== Ccdc127, Coiled-coil domain-containing protein 127 in Rattus norvegicus [Q6PEB9] ==

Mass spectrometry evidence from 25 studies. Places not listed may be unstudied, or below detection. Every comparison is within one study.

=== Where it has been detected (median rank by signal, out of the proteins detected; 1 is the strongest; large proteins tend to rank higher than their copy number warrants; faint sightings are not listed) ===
frontal cortex — rank 2100 of 6700 (1 study)
heart — rank 2100 of 6400 (3 studies, 1700 to 2600)
kidney tubules — rank 2200 of 5900 (1 study)
heart left ventricle — rank 1700 of 3400 (3 studies, 1600 to 2100)
left ventricle — rank 2300 of 5400 (1 study)
lateral septum — rank 2200 of 3800 (1 study)
hippocampus — rank 3200 of 8000 (3 studies, 2100 to 4100)
right ventricle — rank 2700 of 5300 (1 study)
cerebellar white matter — rank 2800 of 4900 (1 study)
brain — rank 2500 of 3900 (3 studies, 1800 to 2900)
nucleus accumbens — rank 3100 of 5900 (2 studies, 2500 to 3700)
medial prefrontal cortex — rank 2800 of 4500 (1 study)
right atrium — rank 3200 of 5700 (1 study)
cerebellum molecular layer — rank 3100 of 5100 (1 study)
left atrium — rank 3300 of 5600 (1 study)
spinal cord — rank 3600 of 6200 (3 studies, 2600 to 4100)
neurointermediate lobe of pituitary — rank 4000 of 7000 (1 study)
glomerulus — rank 4300 of 6200 (1 study)
kidney — rank 4700 of 7600 (2 studies, 4400 to 5000)
INS-1E cells — rank 7100 of 10000 (1 study)

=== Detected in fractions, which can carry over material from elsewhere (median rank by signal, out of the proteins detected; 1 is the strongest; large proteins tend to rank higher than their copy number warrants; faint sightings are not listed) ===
frontal cortex, synaptosomes — rank 1400 of 6700 (1 study)

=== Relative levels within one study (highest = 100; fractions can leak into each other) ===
left ventricle 100, right ventricle 63, left atrium 40, right atrium 33
fractions of INS-1E cells: nucleus 100, whole 16, membranes 11

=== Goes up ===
7-day myotubes vs undifferentiated myoblasts, in membrane-enriched fraction of rat L6 myoblast cell line differentiated into myotubes: 1.6-fold (n=3)

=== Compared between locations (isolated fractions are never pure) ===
nucleus vs total lysate, in Rattus norvegicus INS-1E cells: 5.7-fold higher (n=3)
tubules vs glomeruli, after ex vivo perifusion, in Rattus norvegicus: 7.7-fold higher (n=3)
left atrium vs left ventricle, in heart tissue of rats: 2.5-fold lower (n=3)